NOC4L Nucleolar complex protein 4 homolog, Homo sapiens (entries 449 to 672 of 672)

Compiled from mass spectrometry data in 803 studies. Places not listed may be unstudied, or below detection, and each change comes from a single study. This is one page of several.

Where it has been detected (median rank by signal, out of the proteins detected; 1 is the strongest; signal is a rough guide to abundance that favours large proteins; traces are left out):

  pancreatic islets — no. 4700 of 6900 (1 study)
  ovarian tumor — no. 4800 of 7300 (3 studies, 4000 to 5500)
  pancreatic tumor — no. 5100 of 8200 (2 studies, 4400 to 5900)
  iPSC-derived astrocytes (Homo sapiens with JC polyomavirus) — no. 5000 of 7600 (1 study)
  transplanted colon organoids — no. 4700 of 6700 (1 study)
  white matter — no. 4800 of 6900 (1 study)

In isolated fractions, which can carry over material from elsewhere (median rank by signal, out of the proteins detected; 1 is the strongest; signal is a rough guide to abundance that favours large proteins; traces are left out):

  pancreatic cancer cell lines, nucleus — no. 220 of 2800 (1 study)
  HCT116 cells, nucleus — no. 340 of 3700 (2 studies, 330 to 340)
  HEK293 cells, chromatin — no. 420 of 4500 (1 study)
  HPDE6-C7 cells, cell-derived extracellular matrix — no. 170 of 570 (1 study)
  HEK293 cells, Sarkosyl-soluble fraction — no. 480 of 3300 (1 study)
  MDS-L cells, nucleus — no. 420 of 2400 (1 study)
  KBM-7 cells, chromatin — no. 490 of 3200 (1 study)
  naive pluripotent stem cells, chromatin — no. 670 of 5600 (1 study)
  U2OS cells, chromatin — no. 550 of 3600 (2 studies, 260 to 840)
  RPE1 cells, chromatin — no. 640 of 4600 (1 study)
  foreskin fibroblasts, nucleus — no. 640 of 4500 (1 study)
  PNT2 cells, membranes — no. 580 of 3000 (1 study)
  H1299 cells, nuclear inclusions — no. 620 of 3300 (1 study)
  Jurkat cells, nucleus — no. 510 of 1900 (1 study)
  SU-DHL-5 cells, chromatin — no. 750 of 3400 (1 study)
  HEK293F cells, nucleus — no. 1000 of 5100 (1 study)
  HEK293 cells, polysome fractions 9-10 — no. 750 of 2900 (1 study)
  SK-BR-3 cells, membranes — no. 730 of 2500 (1 study)
  BEAS-2B cells, nucleus — no. 960 of 3600 (1 study)
  fibroblasts, nucleus (Homo sapiens with Murine respirovirus) — no. 1400 of 6600 (1 study)
  iPSC-derived cardiac fibroblast matrix, decellularized extracellular matrix — no. 1300 of 5700 (1 study)
  fibroblasts, nucleus — no. 1400 of 6600 (1 study)
  HEK293T cells, microsomes — no. 1500 of 6400 (1 study)
  IMR-90 cells, insoluble fraction — no. 1600 of 7300 (1 study)
  MDA-MB-231 cells, nucleus — no. 1300 of 4600 (1 study)
  rhabdomyosarcoma cells, membranes — no. 1300 of 4500 (1 study)
  BLaER1 cells, chromatin — no. 1400 of 4800 (1 study)
  metastatic melanoma tissue, extracellular vesicles — no. 1700 of 6000 (1 study)

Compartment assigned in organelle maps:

  nucleus — U2OS cells, NCI-H1568 cells, NCI-H1975 cells, NCI-H727 cells, Flp-In 293 cells, SGBS adipocytes, iNeurons, CFBE41o- cells
  nucleus, including nucleolus — HCC827 cells, MCF7 cells, NCI-H322 cells, U251 cells

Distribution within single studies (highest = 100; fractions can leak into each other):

  pleura cancer cell lines 100, biliary tract cancer cell lines 86, upper aerodigestive tract cancer cell lines 67, endometrium cancer cell lines 67, down to autonomic ganglia cancer cell lines 46
  HL-60 cells 100, PLB-985 cells 88, Kasumi-1 cells 85, ML-2 cells 84, down to RS4;11 cells 41
  KYSE-270 cells 100, SU.86.86 cells 84, TT cells 23, COR-L24 cells 14
  PNT2 cells membranes 100, SK-BR-3 cells membranes 72, Caco-2 cells membranes 16
  induced pluripotent stem cells 100, iPSC-derived endothelial cells 27, HUVEC 24
  white adipose tissue 100, stromal vascular fraction 17
  HEK293T cells 100, HCT116 cells 95, U2OS cells 62, RPE1 cells 55
  HepG2 cells 100, HLF cells 97, HuH-1 cells 91, PLC/PRF/5 cells 83, down to SNU-387 cells 26
  Jurkat cells 100, BLM cells 72, SK-MEL-2 cells 68, K562 cells 68, down to MCF7 cells 43
  MIA PaCa-2 cells 100, AsPC-1 cells 63, HPAC cells 59, Panc 10.05 cells 47, down to SW1990 cells 33
  HepG2 cells 100, HLF cells 97, HuH-1 cells 92, PLC/PRF/5 cells 82, down to SNU-387 cells 26
  fractions of neural stem cells: nucleus 100, cytosol 33, whole 32
  fractions of MDA-MB-231 cells: small extracellular vesicles 100, blebbisomes 45, motile vesicles 41, large extracellular vesicles 25

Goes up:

  EBV infection (2 days) vs uninfected — primary B cells isolated from human peripheral blood and cultured — 1.7× (n=3)
  EBV infection (4 days) vs uninfected — primary B cells isolated from human peripheral blood and cultured — 1.8× (n=3)
  EBV infection (7 days) vs uninfected — primary B cells isolated from human peripheral blood and cultured — 1.4× (n=3)
  96 h after BCR stimulation vs before stimulation — primary chronic lymphocytic leukemia B cells from peripheral blood of patients, cultured ex vivo — 1.9× (n=6)
  colorectal cancer tumor vs adjacent normal tissue — colon tissue from colorectal cancer patients — 2.9× (n=45)
  neoplastic parenchyma vs histologically healthy acinar parenchyma — microdissected parenchymal regions of pancreas from pancreatic ductal adenocarcinoma patients — 1.9× (n=9)
  invasive carcinoma vs FOXJ1-negative epithelium — laser-microdissected epithelial cells from human fallopian tube lesions and high-grade serous carcinoma — 1.7× (n=6)
  heat shock vs control — crude chromatin fraction of human HEK293 cells — 1.5× (n=3)
  cPDS vs untreated — human HEK293T cells — 1.5× (n=5)
  HCMV infection (72 h) vs mock, in ZAP knockout cells — human HFF-1 foreskin fibroblasts — 1.6× (n=4)
  iPSC 201B7 vs parental dermal fibroblasts — human induced pluripotent stem cells 201B7 vs human dermal fibroblasts HDF1388 in culture — 2.7× (n=3)
  passage 0 vs day 17 of differentiation — human induced pluripotent stem cells differentiated into keratinocytes in culture — 1.7× (n=5)
  imatinib-resistant ImR vs parental K562, both drug-free — human K562 chronic myeloid leukemia cells and their imatinib-resistant derivative ImR — 1.5× (n=4)
  hepatocellular carcinoma tumor vs adjacent non-tumor tissue — liver tissue from patients with hepatocellular carcinoma — 1.8× (n=124)
  hepatocellular carcinoma tumor vs adjacent non-tumorous liver — immune cell-depleted cell pellets (tumor, hepatocyte and stromal cells) from liver tissue of patients with hepatocellular carcinoma — 2.4× (n=29)
  stimulation (anti-CD3/CD28, IL-12, IL-18, 18 h) vs IL-2 only — IL-2 expanded human MAIT cells isolated from blood and cultured — 1.6× (n=4)
  PRLX-93936 (500 nM, 10 h) vs DMSO — human PANC-1 pancreatic cancer cells — 1.6× (n=3)
  signet ring carcinoma cells vs non-cancerous epithelial cells — laser-microdissected cells from formalin-fixed prostate tissue of a patient with signet ring cell carcinoma — 2.4× (n=3)
  12 h after enzymatic dissociation vs undissociated monolayer — human induced pluripotent stem cell-derived retinal pigment epithelium monolayers — 1.4× (n=3)
  48 h after enzymatic dissociation vs undissociated monolayer — human induced pluripotent stem cell-derived retinal pigment epithelium monolayers — 1.6× (n=3)
  TNF plus Smac mimetic plus IDN-6556 (7 h) vs untreated — culture supernatant of human U937 cells — quantified only in necroptosis 7h (n=4)
  TBXT-inhibiting DARPin D4 vs control DARPin E3_5, both with non-targeting sgRNA — human UM-Chor1 chordoma cells expressing Cas9 — 1.5× (n=3)

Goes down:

  PeS-9 (4 µM, 48 h) vs DMSO vehicle — human 22Rv1 prostate cancer cells — 1.6× (n=3)
  PTGES3 CRISPRi knockdown vs control sgRNA — human 22Rv1 prostate cancer cells expressing CRISPRi — 1.6× (n=3)
  thalidomide-degrader-resistant vs parental — human A1847 ovarian cancer cells — 2.4× (n=4)
  PR8 virus with NS1 F103/M106 infection vs mock — human A549 cells — 1.9× (n=6)
  SARS-CoV-2 infection vs mock — primary human brain astrocytes cultured from healthy cortical tissue — 1.4× (n=3)
  24 h after induction vs uninduced, both DMSO vehicle — chromatin fraction of human BLaER1 cells — 2.5× (n=3)
  TWS119 (7 µmol/L) vs DMSO — chronically stimulated human primary CD8+ T cells expanded in culture — 2.1× (n=3)
  day 25 vs day 0 of differentiation — human cerebral organoids derived from stem cells — 1.7× (n=4)
  day 43 vs day 0 of differentiation — human cerebral organoids derived from stem cells — 2.7× (n=4)
  day 70 vs day 0 of differentiation — human cerebral organoids derived from stem cells — 3× (n=4)
  day 120 vs day 0 of differentiation — human cerebral organoids derived from stem cells — 3× (n=4)
  cortical organoids (IDMA medium) vs undifferentiated iPSCs — 10-week cortical organoids differentiated from human induced pluripotent stem cells vs human induced pluripotent stem cells (UCLiOO017-A-1 line) — 5.2× (n=3)
  cortical organoids (BrainPhys medium) vs undifferentiated iPSCs — 10-week cortical organoids differentiated from human induced pluripotent stem cells vs human induced pluripotent stem cells (UCLiOO017-A-1 line) — 5.4× (n=3)
  STM METTL3 inhibitor vs DMSO — cultured human cells — 1.4× (n=4)
  14 days of differentiation (PBS) vs undifferentiated — human neural stem cells differentiated in culture for 14 days vs human neural stem cells in culture — 2.3× (n=3)
  embryoid body differentiation vs undifferentiated stem cells — embryoid bodies differentiated from human HS980 embryonic stem cells vs human HS980 embryonic stem cells — 1.3× (n=3)
  polychromatophilic stage vs late basophilic stage — FACS-sorted erythroid cells from in vitro differentiation of human CD34+ hematopoietic stem and progenitor cells — 1.6× (n=4)
  orthochromatic stage vs polychromatophilic stage — FACS-sorted erythroid cells from in vitro differentiation of human CD34+ hematopoietic stem and progenitor cells — 2.1× (n=4)
  HSV-1 infection 36 h vs 0 h — human gingival fibroblasts cultured in vitro — 1.6× (n=3)
  HSV-1 infection 48 h vs 0 h — human gingival fibroblasts cultured in vitro — 1.8× (n=3)
  HSV-1 infection 72 h vs 0 h — human gingival fibroblasts cultured in vitro — 1.6× (n=3)
  gefitinib-resistant HCC827/GR vs parental HCC827 — human HCC827 lung adenocarcinoma cells — 2.3× (n=3)
  chronic heat stress 39 °C for 4 days vs 37 °C, wild type — human HEK293T cells — 1.7× (n=3)
  chronic heat stress 39 °C for 4 days vs 37 °C, Hsp90α knockout — human HEK293T cells — 2.4× (n=3)
  chronic heat stress 39 °C for 4 days vs 37 °C, Hsp90β knockout — human HEK293T cells — 2.4× (n=3)
  day 11 vs day 7 of culture — human hematopoietic stem cells cultured ex vivo — 2.6× (n=4)
  sodium butyrate (0.5 mM, 5 days) vs undifferentiated — human HL-60 clone 15 cells — 2× (n=4)
  sodium butyrate plus IL-5 (5 days) vs undifferentiated — human HL-60 clone 15 cells — 1.7× (n=4)
  miR-940 overexpression vs control pre-miR transfection — human HT-1080 fibrosarcoma cells — 1.7× (n=4)
  50 µM mitragynine (24 h) vs DMSO vehicle — human HT-29 colorectal adenocarcinoma cells — 1.8× (n=5)
  ionizing radiation-induced senescence vs proliferating cells — human hTERT RPE-1 retinal pigment epithelial cells — 2.5× (n=4)
  day 7 vs day 0 of differentiation — human imBMEP-A immortalized bone marrow erythroid progenitor cells — 7.1× (n=8)
  DMAG-17 (3 days) vs untreated — proliferative early-passage human IMR90 lung fibroblasts — 1.6× (n=3)
  induced hepatocytes vs iPSCs, both control — induced hepatocytes differentiated from human iPSCs in culture vs human induced pluripotent stem cells — 2.1× (n=5)
  Ngn2-induced neurons (18 days) vs hiPSCs — human hiPSC-derived Ngn2-induced neurons vs human hiPSCs — 3.6× (n=2)
  day 1 vs day 0 of neuronal differentiation — H9 human embryonic stem cells differentiating into induced neurons by NGN2 induction — 1.3× (n=2)
  day 2 vs day 0 of neuronal differentiation — H9 human embryonic stem cells differentiating into induced neurons by NGN2 induction — 1.8× (n=2)
  day 4 vs day 0 of neuronal differentiation — H9 human embryonic stem cells differentiating into induced neurons by NGN2 induction — 2× (n=2)
  day 6 vs day 0 of neuronal differentiation — H9 human embryonic stem cells differentiating into induced neurons by NGN2 induction — 2.1× (n=2); this study has 3 more such comparisons
  9 days of differentiation vs undifferentiated iPSCs — human iPSC-derived NGN2-induced glial-free excitatory neurons (igNeurons) differentiated from iPSCs — 6.1× (n=3)
  day 15 vs day 9 of differentiation — human iPSC-derived NGN2-induced glial-free excitatory neurons (igNeurons) differentiated from iPSCs — 1.7× (n=3)
  day 40 neurons vs undifferentiated iPSCs — human iPSC-derived NGN2-induced glial-free excitatory neurons (igNeurons) differentiated from iPSCs — quantified only in iPSC day 0 (n=3)
  day 7 of neuronal induction vs undifferentiated iPSCs — human iPSC-derived cells carrying doxycycline-inducible NGN2, cultured feeder-free — 2.3× (n=3)
  day 14 of neuronal induction vs undifferentiated iPSCs — human iPSC-derived cells carrying doxycycline-inducible NGN2, cultured feeder-free — 2.3× (n=3)
  day 60 vs day 5 of maturation, cTnC D65A mutant — human iPSC-derived cardiomyocytes — 2.5× (n=3)
  iPSC-derived endothelial cells (day 21) vs undifferentiated iPSCs — human iPSC-derived endothelial cells vs human induced pluripotent stem cells — 3.2× (n=3)
  day 17 of differentiation vs day 0 — human induced pluripotent stem cells differentiated into keratinocytes in culture — 2.9× (n=5)
  day 7 of neuronal differentiation vs undifferentiated iPSCs — human KOLF2.1J iPSCs differentiated into neurons in culture — 2.6× (n=5)
  day 10 of neuronal differentiation vs undifferentiated iPSCs — human KOLF2.1J iPSCs differentiated into neurons in culture — 4.7× (n=5)
  day 14 of neuronal differentiation vs undifferentiated iPSCs — human KOLF2.1J iPSCs differentiated into neurons in culture — 5× (n=5)
  day 21 of neuronal differentiation vs undifferentiated iPSCs — human KOLF2.1J iPSCs differentiated into neurons in culture — 4.8× (n=5)
  day 28 of neuronal differentiation vs undifferentiated iPSCs — human KOLF2.1J iPSCs differentiated into neurons in culture — 7× (n=5)
  day 13 of differentiation vs day 0 iPSCs — human Ff-I01 iPSCs differentiated into hepatocyte-like cells in 2D culture — 1.4× (n=3)
  day 17 of differentiation vs day 0 iPSCs — human Ff-I01 iPSCs differentiated into hepatocyte-like cells in 2D culture — 1.5× (n=2)
  day 21 of differentiation vs day 0 iPSCs — human Ff-I01 iPSCs differentiated into hepatocyte-like cells in 2D culture — 1.9× (n=3)
  basal-out suspension culture vs Matrigel culture, both in differentiation medium for 6 days — human jejunal enteroids derived from adult stem cells — 1.5× (n=4)
  apical-out suspension culture vs Matrigel culture, both in differentiation medium for 6 days — human jejunal enteroids derived from adult stem cells — 7× (n=4)
  heat shock (0 h recovery) vs mock shock — NP-40-soluble proteins of human K562 cells — 2.2× (n=3)
  heat shock (1 h recovery) vs mock shock — NP-40-soluble proteins of human K562 cells — 1.9× (n=3)
  heat shock (2 h recovery) vs mock shock — NP-40-soluble proteins of human K562 cells — 1.9× (n=3)
  heat shock (3 h recovery) vs mock shock — NP-40-soluble proteins of human K562 cells — 1.9× (n=3)
  ATP6V1E1 knockdown vs non-targeting control — lysosomes isolated by Lyso-IP from human K562 CRISPRi cells (total lysosomal extract) — 3.4× (n=3)
  hepatocellular carcinoma vs intrahepatic cholangiocarcinoma on normal liver — fresh-frozen tumour tissue from patients with liver or bile duct cancers — 5.7× (n=6)
  lymphocyte-rich hepatocellular carcinoma vs adjacent normal tissue — formalin-fixed paraffin-embedded liver tissue from patients with hepatocellular carcinoma — 2.5× (n=13)
  10 nM R1881 vs ethanol vehicle — human LNCaP cells grown in charcoal-stripped serum medium — 1.8× (n=3)
  day 15 of differentiation vs day 0, wild type — human LUHMES cells differentiated towards neurons in culture — 4.2× (n=3)
  TGF-β1 (10 days) vs untreated — human MCF10A cells — 1.6× (n=2)
  palbociclib (7 days) vs DMSO, in serum-containing medium — human MDA-MB-231 breast cancer cells — 2.2× (n=2)
  palbociclib (7 days) vs DMSO, serum-free medium for the last 24 h — human MDA-MB-231 breast cancer cells — 1.9× (n=3)
  BMH-21 (18 h) vs untreated — human MDA-MB-231 breast cancer cells — 2× (n=5)
  Zika virus Pf13 (48 h) vs mock-infected — human primary myoblasts from quadriceps muscle — quantified only in Mock 48 h (n=3)
  day 21 neural stem cells vs day 0 iPSCs — 3D neural stem cell spheroids derived from human SBAD2 iPSCs by neural induction vs human SBAD2 induced pluripotent stem cells — quantified only in hiPSC D0 (n=5)
  wheldone (1 µM, 24 h) vs DMSO — human OV231 ovarian cancer cells — 1.6× (n=3)
  RMC-7977 (168 h) vs DMSO — human PANC-1 pancreatic cancer cells — 1.6× (n=3)
  500 nM brequinar (7 days) vs DMSO — human PaTu-8902 pancreatic cancer cells — 1.7× (n=3)
  5 uM brequinar (7 days) vs DMSO — human PaTu-8902 pancreatic cancer cells — 4.4× (n=3)
  5 uM brequinar (24 h) vs DMSO — human PaTu-8988T pancreatic cancer cells — 1.7× (n=3)
  doxycycline-induced EWSR1-FLI1 knockdown vs untreated — human RD-ES Ewing sarcoma cells with doxycycline-inducible EWSR1-FLI1 shRNA — 1.6× (n=3)
  day 3 vs day 0 of neuronal induction, 2D culture — human ReNcell neural stem cells differentiated into neurons — 2.3× (n=2)
  day 8 vs day 0 of neuronal induction, 2D culture — human ReNcell neural stem cells differentiated into neurons — 3.4× (n=2)
  day 18 vs day 0 of neuronal induction, 2D culture — human ReNcell neural stem cells differentiated into neurons — 2.9× (n=2)
  day 3 vs day 0 of neuronal induction, 3D culture — human ReNcell neural stem cells differentiated into neurons — 2.1× (n=2)
  day 8 vs day 0 of neuronal induction, 3D culture — human ReNcell neural stem cells differentiated into neurons — 1.6× (n=2)
  palbociclib 6 days vs 2 days — human RPE1 cells arrested in G1 with palbociclib — 1.4× (n=3)
  palbociclib alone (enlarged) vs palbociclib plus Torin1 for 6 days — human RPE1 cells arrested in G1 with palbociclib — 1.4× (n=3)
  CTCF degradation by IAA (48 h) vs untreated — human SEM B-cell acute lymphoblastic leukemia cells carrying an auxin-inducible degron on CTCF — 1.3× (n=3)
  retinoic acid (7 days) vs vehicle — human SH-SY5Y neuroblastoma cells — 2.2× (n=3)
  differentiated vs undifferentiated, wild type — human SH-SY5Y neuroblastoma cells — 2× (n=3)
  8 days vs 0 min of differentiation — human pluripotent stem cells differentiating into cerebral organoids — 1.3× (n=4)
  MZ1-resistant vs parental — human SUM159 breast cancer cells — 1.9× (n=4)
  oxaliplatin vs untreated, both with scramble siRNA — human SW620 colorectal cancer cells — quantified only in siScramble (n=3)
  oxaliplatin vs untreated, both with OGT knockdown — human SW620 colorectal cancer cells — quantified only in siOGT (n=3)
  PMA-differentiated M0 macrophages vs undifferentiated THP-1 monocytes — PMA-differentiated human THP-1 macrophages vs human THP-1 cells — 2× (n=3)
  DON vs untreated — human U937 promonocytic cells — 1.3× (n=3)
  DON plus prostratin vs untreated — human U937 promonocytic cells — 1.4× (n=3)
  aging vs control — human WI-38 fibroblast cells — 2.2×

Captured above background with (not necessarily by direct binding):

  RP11-433J24.5 microprotein pull-down vs FLAG control — anti-FLAG pull-downs from human cells expressing FLAG-tagged constructs — 2.3× (n=3)
  GFP-ELOF1 pull-down vs GFP alone, untreated — GFP pull-downs from chromatin-enriched fractions of human cells — 4.9× (n=4)
  GFP-ELOF1 pull-down vs GFP alone, after UV — GFP pull-downs from chromatin-enriched fractions of human cells — quantified only in ELOF1 UV (n=4)
  mutant GFP-ELOF1 pull-down vs GFP alone, untreated — GFP pull-downs from chromatin-enriched fractions of human cells — 16× (n=4)
  mutant GFP-ELOF1 pull-down vs GFP alone, after UV — GFP pull-downs from chromatin-enriched fractions of human cells — quantified only in ELOF1 mutant UV (n=4)
  Sid bait pull-down vs resin without bait, untreated cells — Sid-bait resin pull-downs from human cultured cells — quantified only in untreated, Sid (n=3)
  Sid bait pull-down vs resin without bait, monensin-treated cells — Sid-bait resin pull-downs from human cultured cells — quantified only in monensin, Sid (n=3)
  x-alk-IAA probe with UV vs without UV — neutravidin pull-downs of clicked probe-labeled proteins from human epithelial cancer cells — quantified only in x-alk-IAA UV (n=4)
  BirA*-ARGLU1 pull-down vs BirA* alone, both vehicle-treated — BioID streptavidin pull-downs of BirA*-ARGLU1 from human Flp-In T-REx 293 cells vs streptavidin pull-downs of BirA* control from human Flp-In T-REx 293 cells — 30× (n=2)
  ADAR1 p110 wild-type bait vs GFP control bait, no interferon — tagged-bait pull-downs from human Flp-In T-REx 293 cells — 14× (n=3)
  ADAR1 p150 wild-type bait vs GFP control bait, no interferon — tagged-bait pull-downs from human Flp-In T-REx 293 cells — 8.9× (n=2)
  SRBD1-HA pull-down vs parental cells without HA tag — anti-HA pull-downs from formaldehyde-crosslinked human HAP1 cells — 2.3× (n=4)
  UTP4-GFP pull-down vs control — anti-GFP pull-downs from human HCT116 cells — 4.7× (n=3)
  TSR1-GFP pull-down vs untagged control — anti-GFP pull-downs from human HCT116 cells — 4.2× (n=3)
  PES1-GFP pull-down vs untagged control — anti-GFP pull-downs from human HCT116 cells — 2.9× (n=5)
  PTBP1 decoy oligonucleotide pull-down vs scrambled oligonucleotide pull-down — biotinylated RNA oligonucleotide pull-downs from nuclear extract of human HEK293 cells — 2.7× (n=3)
  wild-type FUBI-eS30-StHA pull-down vs HASt-GFP pull-down — StrepTactin pull-downs from human HEK293 Flp-In T-REx cells — quantified only in FUBI-eS30 WT (n=3)
  G73,74A FUBI-eS30-StHA pull-down vs HASt-GFP pull-down — StrepTactin pull-downs from human HEK293 Flp-In T-REx cells — quantified only in G73,74A mutant (n=3)
  G74V FUBI-eS30-StHA pull-down vs HASt-GFP pull-down — StrepTactin pull-downs from human HEK293 Flp-In T-REx cells — quantified only in G74V mutant (n=3)
  full-length RNPS1-UltraID vs NLS-UltraID control — streptavidin pull-downs of biotinylated proteins from human HEK293 Flp-In T-REx cells expressing Myc-UltraID constructs — quantified only in RNPS1 full-length (n=4)
  BioID2-RPA1 pull-down vs parental cells without bait, untreated — streptavidin pull-downs of biotinylated proteins from human HEK293 Flp-In T-REx cells — quantified only in RPA1 untreated (n=3)
  BioID2-RPA3 pull-down vs parental cells without bait, untreated — streptavidin pull-downs of biotinylated proteins from human HEK293 Flp-In T-REx cells — quantified only in RPA3 untreated (n=3)
  tLT330-BirA*Flag pull-down vs BirA*Flag alone — streptavidin pull-downs from human HEK293 cells — 5× (n=3)
  anti-CCT3 IP vs mock IgG IP, nuclear fraction — pull-downs from the nuclear fraction of DSP-crosslinked human HEK293-F cells — quantified only in nucleus CCT3 (n=4)
  wild-type eGFP-FUS co-IP vs FLAG-eGFP control co-IP — anti-GFP co-IPs from human HEK293T cells expressing eGFP-tagged proteins — 15× (n=3)
  P525L eGFP-FUS co-IP vs FLAG-eGFP control co-IP — anti-GFP co-IPs from human HEK293T cells expressing eGFP-tagged proteins — 9.4× (n=3)
  H1.2 pull-down vs beads only — Strep-tag pull-downs from human HEK293T cell lysate with recombinant H1.2 bait vs Strep-tag pull-downs from human HEK293T cell lysate with no bait protein — quantified only in H1.2 wild-type (n=3)
  wild-type 3xFLAG-RPAP3 pull-down vs empty FLAG vector — anti-FLAG pull-downs from human HEK293T cells — quantified only in RPAP3 WT (n=3)
  Strep-Nsp8 (with Nsp7) pull-down vs mock-transfected control pull-down — Strep pull-downs from human HEK293T cells — quantified only in Strep-Nsp8 with Nsp7 (n=3)
  chromatosome (unmodified H1.2) pull-down vs empty beads — streptavidin-bead pull-downs from human HEK293T cell lysate — 11× (n=3)
  MBD3-3xFLAG pull-down vs untagged control pull-down — anti-FLAG pull-downs from nuclear extract of human induced pluripotent stem cells — quantified only in MBD3-FLAG (n=3)
  anti-NOP14 pull-down vs isotype IgG control, DMSO-treated cells — antibody pull-downs from DSSO-crosslinked human Jurkat cells — quantified only in NOP14 Ab, DMSO (n=4)
  anti-NOP14 pull-down vs isotype IgG control, cells treated with 10 nM vioprolide A — antibody pull-downs from DSSO-crosslinked human Jurkat cells — quantified only in NOP14 Ab, VioA (n=4)
  MYB ChIP vs IgG ChIP, both DMSO-treated — ChIP pull-downs of crosslinked chromatin from human Jurkat cells — 3.9× (n=4)
  BLK-miniTurbo pull-down vs GFP-miniTurbo, both DMSO — streptavidin pull-downs of miniTurbo proximity labelling in human KBM7 cells — 2.1× (n=3)
  EVI1 IP vs IgG IP, in 4x PLASS control cells — anti-EVI1 immunoprecipitates from nuclear lysates of human MUTZ3 cells vs IgG control immunoprecipitates from nuclear lysates of human MUTZ3 cells — quantified only in EVI1 IP PLASS (n=3)
  YFP-PML pull-down vs wild-type control pull-down, both treated with 1 uM arsenic for 2 h — anti-GFP nanobody pull-downs from nuclear extracts of human U2OS cells — 2.6× (n=4)

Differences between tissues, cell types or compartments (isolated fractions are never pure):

  embryonal carcinoma cells vs foreskin fibroblasts — Homo sapiens — quantified only in EC cells (n=3)
  late vs early endosomes, infected without amphotericin B — Homo sapiens A549 cells — 2× lower (n=3)
  nucleus vs cytosol, resting cells — Homo sapiens CD4+ T cells — 4.5× higher (n=3)
  nucleus vs cytoplasm in mock-infected cells — Homo sapiens cultured cells — 29× higher (n=4)
  FOXJ1-positive vs FOXJ1-negative epithelium — laser-microdissected epithelial cells from human fallopian tube lesions and high-grade serous carcinoma — 1.5× lower (n=25)
  foreskin fibroblasts vs H9 embryonic stem cells — Homo sapiens — 1.3× lower (n=3)
  foreskin fibroblasts vs HS980 embryonic stem cells — Homo sapiens — 1.4× lower (n=3)
  nuclear vs cytoplasmic fraction, mock-infected — Homo sapiens foreskin fibroblasts — 73× higher (n=3)
  HCT116 vs HCT15 cells, both with BSA vehicle — Homo sapiens — 1.6× higher (n=6)
  nuclear fraction vs cytoplasmic fraction — Homo sapiens HEK293F cells — 9.6× higher (n=4)
  HepG2 cells vs PH5CH hepatocytes — Homo sapiens — 1.9× higher (n=3)
  HUVECs vs iPSCs — Homo sapiens — 3.3× lower (n=3)
  hiPS cells vs HEK293 cells, both carrying inducible KRAB-dCas9 — Homo sapiens — 2.1× lower (n=3)
  CD44-negative GLAST-negative oligodendrocyte-like cells vs CD44-positive GLAST-positive astrocyte-like cells — sorted cells of the IDH1-mutant astrocytoma-derived line LGG275 after growth factor withdrawal — 1.5× higher (n=3)
  liver sinusoidal endothelial cells vs hepatocytes — Homo sapiens — 5× higher (n=3)
  MoVes vs small EVs — extracellular vesicles from human MDA-MB-231 breast cancer cells — 2.4× lower (n=3)
  nucleus vs whole cell input — human neural stem cells — 3.1× higher (n=4)
  nucleus vs cytosol — human neural stem cells — 3× higher (n=4)
  SCC-25 cells vs HSC-6 cells — Homo sapiens — 1.9× lower (n=3)
  whole adipose tissue vs stromal vascular fraction — Homo sapiens — 6.2× higher (n=7)